## Serpinb3b, Serpin B10, Mus musculus

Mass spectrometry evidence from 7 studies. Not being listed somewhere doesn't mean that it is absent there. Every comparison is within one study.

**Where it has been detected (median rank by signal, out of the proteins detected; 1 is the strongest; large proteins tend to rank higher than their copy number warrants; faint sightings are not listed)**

ear dermis  rank 180 of 2000 (1 study)
back skin  rank 1300 of 3600 (1 study)
forepaw  rank 1300 of 3500 (1 study)
Th2 cells  rank 4500 of 7100 (1 study)
stomach  rank 4900 of 7700 (3 studies, 3600 to 5200)

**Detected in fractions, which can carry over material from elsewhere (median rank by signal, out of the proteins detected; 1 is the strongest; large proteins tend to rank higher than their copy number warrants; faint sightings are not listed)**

pancreas, peptide fraction (molecular weight cut-off filtrate)  rank 87 of 510 (1 study)

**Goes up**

RDEB vs wild type, 10 weeks old [forepaws of mice]: 4.3× (n=3)